XRN2 5'-3' exoribonuclease in Cavia porcellus

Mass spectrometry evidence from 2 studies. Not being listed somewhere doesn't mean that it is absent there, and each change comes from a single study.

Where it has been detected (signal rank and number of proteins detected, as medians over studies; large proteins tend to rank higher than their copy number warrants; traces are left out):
• retina  no. 1600 of 6600 (1 study)
• choroid  no. 2500 of 6700 (1 study)
• sclera  no. 2800 of 6100 (1 study)

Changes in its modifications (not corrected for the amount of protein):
• S501 phosphorylation (XP_003476505.1): aortic constriction plus isoproterenol heart failure vs sham control [left ventricle free wall of guinea pig hearts]: 1.5-fold higher (n=4)